## Mus musculus Erp27 – Endoplasmic reticulum resident protein 27

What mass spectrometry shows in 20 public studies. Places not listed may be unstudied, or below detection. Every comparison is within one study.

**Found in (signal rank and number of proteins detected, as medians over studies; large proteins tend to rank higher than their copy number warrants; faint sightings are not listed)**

pancreas  no. 85 of 1800 (6 studies, 34 to 270)
pancreatic islets  no. 1600 of 5700 (6 studies, 220 to 4500)
colon  no. 1800 of 2800 (2 studies, 1600 to 2100)
intestine  no. 3200 of 7600 (3 studies, 470 to 4300)
spleen  no. 3700 of 7100 (2 studies, 3300 to 4000)

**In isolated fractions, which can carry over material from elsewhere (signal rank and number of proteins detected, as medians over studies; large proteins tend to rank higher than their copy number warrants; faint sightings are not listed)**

pancreas, peptide fraction (molecular weight cut-off filtrate)  no. 78 of 470 (1 study)

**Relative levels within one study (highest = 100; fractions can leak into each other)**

liver 100, brain 19, kidney 14

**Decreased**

islets of Langerhans from young adult mice; beta-cell Atg7 knockout vs littermate control: 2.6-fold (n=3)

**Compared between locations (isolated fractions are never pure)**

Mus musculus; liver vs brain: 5.2-fold higher (n=2)